**Cd74 – H-2 class II histocompatibility antigen gamma chain in Mus musculus**

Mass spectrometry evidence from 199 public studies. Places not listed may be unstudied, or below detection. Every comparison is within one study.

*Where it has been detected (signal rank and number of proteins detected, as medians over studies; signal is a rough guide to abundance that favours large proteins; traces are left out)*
activated B cells [no. 78 of 7800 (2 studies, 49 to 110)]
splenic marginal zone B cells [no. 71 of 4900 (1 study)]
marginal zone B cells [no. 72 of 4900 (1 study)]
B cells [no. 130 of 6000 (3 studies, 83 to 140)]
spleen B cells [no. 160 of 5900 (2 studies, 110 to 210)]
MutuDC cells [no. 190 of 6400 (1 study)]
bone marrow-derived dendritic cells [no. 160 of 2900 (2 studies, 80 to 230)]
splenic red pulp macrophages [no. 260 of 6400 (1 study)]
spinal cord macrophages [no. 330 of 8400 (1 study)]
bone marrow-derived dendritic cells (Mus musculus with Murine coronavirus) [no. 240 of 2600 (1 study)]
cecal submucosal edema [no. 220 of 2100 (1 study)]
peritoneal exudate cells [no. 430 of 4700 (1 study)]
J774A.1 cells [no. 490 of 5900 (1 study)]
cortical thymic epithelial cells [no. 370 of 2900 (1 study)]
thymus [no. 710 of 7900 (2 studies, 640 to 780)]
spleen [no. 760 of 6100 (13 studies, middle half 420 to 940)]
liver-recruited macrophages [no. 760 of 4600 (1 study)]
CD4+ T cells [no. 1200 of 7100 (3 studies, 1100 to 1900)]
intestinal crypts [no. 880 of 3800 (2 studies, 330 to 1400)]
immortalized bone marrow-derived macrophages [no. 1100 of 4800 (2 studies, 140 to 2000)]
BMA3.1A7 cells [no. 1200 of 5500 (1 study)]
colon [no. 1200 of 5700 (6 studies, 920 to 2100)]
ileum [no. 1100 of 3800 (2 studies, 650 to 1500)]
RAW264.7 cells [no. 1200 of 4900 (5 studies, 680 to 2000)]
dorsal root ganglion macrophages [no. 770 of 1900 (1 study)]
femur [no. 1400 of 6200 (1 study)]
lung tumor [no. 1400 of 5500 (1 study)]
small intestine epithelium [no. 1300 of 4200 (2 studies, 400 to 2100)]
forearm bone [no. 1600 of 6400 (1 study)]
pelvis [no. 1600 of 6100 (1 study)]
sublingual gland [no. 1200 of 3900 (1 study)]
skin [no. 1000 of 2600 (1 study)]
abscess interface (Mus musculus with Staphylococcus aureus) [no. 960 of 2200 (1 study)]
tendon [no. 1100 of 3000 (2 studies, 830 to 1400)]
colonic mucus [no. 860 of 1500 (1 study)]
calvaria [no. 1500 of 4600 (1 study)]
peritoneal mast cells [no. 1600 of 4700 (1 study)]
gonadal white adipocytes [no. 2100 of 7600 (1 study)]
lung [no. 1900 of 5700 (19 studies, middle half 1200 to 2400)]
RAW264.7 cells (Mus musculus with Streptococcus suis) [no. 1400 of 2800 (1 study)]
gastric epithelial cells [no. 1700 of 4400 (1 study)]
type II pneumocytes [no. 1100 of 1600 (1 study)]
lymph node T cells [no. 2200 of 7000 (1 study)]
microglia [no. 2300 of 7400 (3 studies, 1600 to 2900)]
small intestine [no. 2100 of 6000 (2 studies, 940 to 3300)]
jejunum [no. 2000 of 5400 (3 studies, 2000 to 3100)]
colon (Mus musculus with Citrobacter rodentium) [no. 1900 of 4700 (1 study)]
intestine [no. 2400 of 7600 (3 studies, 590 to 2700)]
bone marrow-derived macrophages [no. 2300 of 6200 (7 studies, 460 to 4300)]
Neuro-2a cells [no. 2400 of 6900 (3 studies, 2300 to 4700)]
colon epithelial cells [no. 2500 of 7300 (2 studies, 1200 to 3900)]
epididymal white adipose tissue [no. 2300 of 5500 (4 studies, 1500 to 2500)]
blood myeloid cells [no. 2400 of 6000 (1 study)]
alveolar type 2 cells [no. 2000 of 3700 (1 study)]
subcutaneous white adipose tissue [no. 2600 of 6100 (3 studies, 1400 to 4200)]
podocytes [no. 2900 of 7400 (1 study)]
BV-2 cells [no. 2600 of 6200 (3 studies, 2500 to 3500)]
visceral adipose tissue [no. 3100 of 8700 (1 study)]
submandibular gland [no. 2100 of 3900 (1 study)]
preosteoclasts [no. 2600 of 5600 (1 study)]
activated splenocytes [no. 2500 of 5000 (1 study)]
cultured microglia [no. 3000 of 7000 (1 study)]
alveolar macrophages [no. 2300 of 4000 (1 study)]
lineage-negative bone marrow cells [no. 2300 of 4000 (1 study)]
T cells [no. 2300 of 4000 (1 study)]
colon epithelium (Mus musculus with Citrobacter rodentium) [no. 3000 of 6300 (1 study)]
CD8+ T cells [no. 3300 of 7400 (6 studies, 2300 to 5400)]
sciatic nerve [no. 3100 of 6700 (2 studies, 2700 to 3600)]
adipose tissue [no. 3200 of 6500 (1 study)]
kidney [no. 3300 of 6300 (8 studies, middle half 3100 to 3700)]
peritoneal macrophages [no. 3500 of 6800 (1 study)]
lung neutrophils [no. 2600 of 3800 (1 study)]
pancreatic islets [no. 3300 of 5700 (4 studies, 1200 to 5600)]
cecum [no. 2900 of 4200 (1 study)]
bone marrow pro/pre-B cells [no. 2900 of 4200 (1 study)]
aorta [no. 3100 of 4800 (1 study)]
subcutaneous adipose tissue [no. 4200 of 8700 (1 study)]
stomach [no. 4100 of 7700 (1 study)]
liver [no. 3800 of 6500 (20 studies, middle half 3100 to 4600)]
thoracic aorta [no. 4300 of 7900 (1 study)]
brown adipose tissue [no. 3800 of 6000 (4 studies, 1700 to 4600)]
pancreas [no. 4200 of 7400 (2 studies, 4200 to 4300)]
diaphragm [no. 3900 of 6100 (1 study)]
ovary [no. 3900 of 5900 (1 study)]
distal colon [no. 4000 of 6000 (1 study)]
Th17 cells [no. 4100 of 6000 (1 study)]
NSC-34 cells [no. 4200 of 6300 (1 study)]
liver sinusoidal endothelial cells [no. 4400 of 6500 (1 study)]
hippocampus [no. 4700 of 6800 (1 study)]
mammary xenograft tumor (Homo sapiens with Mus musculus) [no. 5100 of 8100 (1 study)]
neuroblastoma tumor [no. 5400 of 8200 (2 studies, 4000 to 6700)]
large intestine [no. 5100 of 7300 (1 study)]
dorsal root ganglion [no. 5700 of 8800 (2 studies, 5200 to 6200)]

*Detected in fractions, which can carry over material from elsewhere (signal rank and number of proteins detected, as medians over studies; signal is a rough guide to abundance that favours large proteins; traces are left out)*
splenic dendritic cells, intracellular compartment [no. 21 of 1500 (1 study)]
splenic dendritic cells, plasma membrane [no. 30 of 1400 (1 study)]
bone marrow, membranes [no. 260 of 8500 (1 study)]
bone marrow-derived dendritic cells, phagosomes [no. 200 of 2300 (1 study)]
COPI vesicles [no. 120 of 560 (1 study)]
spleen, integral membranes [no. 360 of 2200 (1 study)]
intestine, integral membranes [no. 460 of 1900 (1 study)]
lung, extracellular vesicles [no. 600 of 2600 (1 study)]
lung, integral membranes [no. 600 of 2200 (1 study)]
J774 macrophages, light membranes [no. 910 of 3100 (1 study)]
gonadal white adipocytes, culture medium [no. 1700 of 6900 (1 study)]

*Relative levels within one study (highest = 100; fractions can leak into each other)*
spleen 100, lung 54, thymus 2
cultured microglia 100, BV-2 cells 87, microglia 7
spleen 100, lung 96, small intestine 48, subcutaneous white adipose tissue 30, down to kidney 21
fractions of 4T1 cells: blebbisomes 100, 2800 g pellet 16, large extracellular vesicles 4

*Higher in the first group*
primary B cells from mouse lymph nodes, activated in culture | rapamycin vs no rapamycin, both with anti-IgM + anti-CD40 + IL-4 | 1.5x (n=3)
DTT/ACN-treated serum of adult male DBA/2 mice | malaria-associated ARDS at 7 days post-infection vs uninfected control | 6.7x (n=4)
DTT/ACN-treated serum of adult male DBA/2 mice | malaria-associated ARDS at 9 days post-infection vs uninfected control | 10x (n=4)
cytoplasmic fraction of bone marrow cells from INR leukemic mice co-cultured with bone marrow endothelial cells | Compound 27 Elovl1 inhibitor (5 days) vs vehicle | quantified only in 5 d Elovl1 inhibitor (n=3)
membrane fraction of bone marrow cells from INR leukemic mice co-cultured with bone marrow endothelial cells | Compound 27 Elovl1 inhibitor (7 days) vs vehicle | 1.7x (n=3)
sorted CD45-intermediate B220-intermediate IgM-negative pro- and pre-B cell precursors from bone marrow of mice | leukemia with heterozygous mutant IL7R vs control pro/pre-B cells | 2.6x (n=3)
sorted CD45-intermediate B220-intermediate IgM-negative pro- and pre-B cell precursors from bone marrow of mice | leukemia with homozygous mutant IL7R vs control pro/pre-B cells | 5.6x (n=3)
interscapular brown adipose tissue of mice | high-fat diet vs normal chow diet | 2.4x (n=4)
brown adipose tissue of mice | Emc3 knockout vs floxed control | 3.5x (n=3)
primary CD4+ T cells from mice transduced with an empty vector | CD3/CD28 activation for 24 h vs non-stimulated, empty vector | 3.3x (n=4)
primary CD4+ T cells from mice transduced with an empty vector | CD3/CD28 activation for 48 h vs non-stimulated, empty vector | 9.6x (n=4)
isolated colonic epithelial cells of mice | Citrobacter rodentium infection (14 days) vs uninfected, in epithelial Dhps-deleted mice | quantified only in Dhps KO infected (n=3)
EpCAM+ colonic epithelial cells sorted from distal colon of C57BL/6 mice | wild-type C. rodentium-attached cells (6 dpi) vs uninfected | 1.6x (n=3)
distal colon of mice | treated vs untreated | 2.4x (n=8)
immortalized adult-derived mouse microglial (IMG) cells | interleukin-4 (24 h) vs untreated, in wild type cells | 11x (n=3)
immortalized adult-derived mouse microglial (IMG) cells | LPS (24 h) vs untreated, in wild type cells | 3.8x (n=3)
immortalized adult-derived mouse microglial (IMG) cells | interleukin-4 (24 h) vs untreated, in Kdm5b knockout cells | 9.3x (n=3)
immortalized adult-derived mouse microglial (IMG) cells | LPS (24 h) vs untreated, in Kdm5b knockout cells | 3.5x (n=3)
intestinal epithelial cells isolated from the colon of mice | wild-type Citrobacter rodentium infection vs uninfected | 5.2x (n=2)
intestinal epithelial cells isolated from the colon of mice | infection with Citrobacter rodentium lacking Map and EspF vs uninfected | 3.6x (n=2)
kidney of adult mice | unilateral ureteral obstruction vs sham operation | quantified only in UUO (n=5)
kidney of C57BL/6J mice | 4 weeks vs 1 week of age | quantified only in 4 weeks (n=10)
extracted fraction of kidneys from mice | Pkd1nl/nl vs wild type | quantified only in Pkd1 nl/nl (n=4)
kidney of mice with hepatocyte-specific Uox deletion and control mice | liver-specific Uox knockout vs control | 3.3x (n=6)
leukemia stem cell-enriched GFP+Kit+ bone marrow cells from mice transplanted with LSK cells transduced with an oncogene | AML1-ETO-driven vs MLL-AF9-driven leukemia | 12x (n=4)
Lin-negative leukemia stem cells sorted from spleens of leukemic mice | Slc6a6 (TauT) knockout vs wild type | 2.1x (n=5)
liver of mice | CDAHFD vs regular chow | 1.9x (n=6)
livers of adult female mice after 24 h fasting | hepatocyte Tsc1 knockout vs wild type | 1.4x (n=4)
livers of adult female mice after 24 h fasting | hepatocyte Tsc1 knockout with RagA GTP vs wild type | 2.3x (n=4)
liver of mice | advanced NASH (fibrotic) vs normal | 4.9x (n=8)
peptidisc membrane protein library from liver of mice | high-fat diet with ethanol in drinking water vs untreated | quantified only in Liver HFD+ethanol (n=3)
cytoplasmic fraction of livers from 3-month-old C57BL/6 mice | hepatocyte-specific Atg7 knockout vs control | 16x
cytoplasmic fraction of livers from 3-month-old C57BL/6 mice | hepatocyte Atg7 knockout with p62 S351A vs control | 11x
liver of adult male mice | fast food-mimicking diet vs low-fat diet, both at 22 °C for 24 weeks | 3.5x (n=6)
liver of mice | high-fat diet vs normal chow diet | 1.7x (n=8)
lungs of adult mice with doxycycline-inducible Nedd4-2 deletion in lung epithelial cells and littermate controls | Nedd4-2 conditional knockout vs control, both on vehicle food | 1.6x (n=8)
lung tissue of mice | bleomycin-induced fibrosis at day 28 vs healthy day 0 | 2.2x (n=4)
lung tissue of mice | bleomycin vs saline, in Vcan heterozygous mice | 2.2x (n=3)
lung of adult C57BL/6J mice | bleomycin (21 days) vs PBS, in wild type | 1.3x (n=3)
mouse embryonic fibroblast (MEF) cells | osmotic stress (sucrose 450 mosm/L, 24 h) vs control medium, both Bpgm knockdown | quantified only in siBPGM osmotic (n=5)
CD11b-positive microglia isolated from cerebrum of mice | APP NL-G-F knock-in vs wild type, 6 months old | 4.9x (n=3)
CD11b-positive microglia isolated from cerebrum of mice | APP NL-G-F knock-in vs wild type, 12 months old | 35x (n=3)
FACS-sorted microglia from brains of adult C57BL/6 mice | human P301L tau AAV vs control AAV, without prior alcohol | 11x (n=15)
Wnk1 fl/- MLL-AF9 mouse leukaemia cells grown in culture | 4-hydroxytamoxifen-induced Wnk1 deletion vs ethanol | 1.3x (n=4)
MutuDC dendritic cell line from mouse | bafilomycin A1 vs mock | 3.3x (n=3)
preosteoclasts derived from mouse bone marrow cells cultured with M-CSF | RANKL vs no RANKL, both with M-CSF and arginine | 1.8x (n=4)
proximal colon of mice | treated vs untreated | 2.1x (n=8)
mouse RAW264.7 macrophage cell line | IL-4 (48 h) vs untreated | 3.5x (n=3, technical repeats)
phagosomes isolated from RAW264.7 mouse macrophages | IFN-γ activation vs resting | 9.6x (n=3)
right ventricle of mice | Pkp2 conditional knockout vs control | 1.9x (n=5)
sciatic nerve of C57BL/6J mice | 14-week-old vs 4-week-old females | 3.3x (n=3)
back skin of mice | old vs young | 1.6x (n=4)
spleen of C57BL/6J mice | 4 weeks vs 1 week of age | 5.5x (n=10)
splenic B cells from adult C57BL/6J mice | fluvastatin pre-treatment vs none, both LPS + IL-4 in cholesterol-free medium | 2.2x (n=4)
superior mesenteric artery of 14-week-old mice | smooth muscle-specific LRP1 knockout vs wild type | quantified only in LRP1 knockout (n=4)

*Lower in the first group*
primary B cells from mouse lymph nodes, activated in culture | LPS + IL-4 stimulation vs naive | 1.6x (n=3)
splenic CD23+ B cells from mice, purified and stimulated in vitro | TLR9 ligand added vs none, in Rock1 knockout B cells stimulated with anti-IgM and anti-CD40 | 1.3x (n=4)
B cells purified from lymph nodes of adult C57BL/6 mice | anti-IgM + anti-CD40 (40 h) vs naive | 1.7x (n=3)
tibial bone marrow of adult male C57BL/6JCrl mice | bispecific anti-sclerostin/DKK1 antibody vs vehicle, in chronic kidney disease mice | 1.7x (n=5)
CD8+ T cells from wild-type mice | CD3/CD28 stimulation for 48 h vs not stimulated, Foxk1 knockout | 1.8x (n=4)
decellularized extracellular matrix of colon from mice | DSS colitis day 10 vs healthy | 3.3x (n=5)
EpCAM+ colonic epithelial cells sorted from distal colon of C57BL/6 mice | C. rodentium-attached vs non-attached cells, wild-type infection at 6 dpi | 2.1x (n=3)
medium conditioned for 24 h by gonadal white adipose tissue adipocytes from high-fat-diet-fed mice | medium from Atg7 knockout adipocytes vs medium from wild type adipocytes, both on high-fat diet | 2.1x (n=4)
immortalized bone-marrow-derived macrophages from mice | Pam3CSK4 (100 ng/mL, 6 h) vs untreated | 1.6x (n=3)
kidney of male mice | ischemia-reperfusion injury vs sham, both on control diet | 2.4x (n=3)
lungs of adult mice with doxycycline-inducible Nedd4-2 deletion in lung epithelial cells and littermate controls | pirfenidone vs vehicle in Nedd4-2 conditional knockout mice | 1.7x (n=8)
mouse MBEC4 brain microvascular endothelial cells | low arginine vs normal arginine medium, both with DMSO | quantified only in DMSO control (n=3)
primary hepatocytes isolated from liver of adult male C57BL/6NTac mice and 2D-cultured vs liver of adult male C57BL/6NTac mice | 24 h 2D culture of primary hepatocytes vs whole liver | quantified only in Liver (n=8)
subcutaneous white adipose tissue of male C57BL/6J mice | cold (5 °C) vs thermoneutral (30 °C), 3 weeks | 2.5x (n=5)

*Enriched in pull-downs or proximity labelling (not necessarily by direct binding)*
acyl-biotin exchange pull-downs from immortalized mouse bone marrow-derived macrophages | hydroxylamine-treated vs no-hydroxylamine control, untreated cells | quantified only in untreated HA+ (n=3)
acyl-biotin exchange pull-downs from immortalized mouse bone marrow-derived macrophages | hydroxylamine-treated vs no-hydroxylamine control, LPS-stimulated cells | quantified only in LPS HA+ (n=3)
streptavidin pull-downs from mouse MuTuDC dendritic cells expressing TurboID-IRAP | biotin added vs no biotin, after yeast cell uptake | 6.4x (n=4)

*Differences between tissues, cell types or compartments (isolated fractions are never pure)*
Mus musculus | kidney vs brain | 2.8x higher (n=2)
Mus musculus nuclear extract | kidney vs liver, ZT4 | 3x higher (n=3)
Mus musculus nuclear extract | lung vs liver, ZT7 | 9.8x higher (n=3)
Mus musculus nuclear extract | lung vs liver, ZT10 | 3.7x higher (n=3)
Mus musculus | sorted mast cells vs total peritoneal exudate cells | 5x lower (n=6)
Mus musculus | pDC vs cDC1 | 2.6x lower (n=4)
soleus muscle of mice, dissected into parts | tendon vs central muscle | quantified only in tendon (n=4)
Mus musculus | thymus vs spleen | 68x lower (n=3)

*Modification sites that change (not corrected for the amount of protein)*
S9 phosphorylation (P04441): mouse Ba/F3 pro-B cells expressing JAK2 | JAK2 V617F vs wild-type JAK2, both untreated | quantified only in V617F untreated (n=4)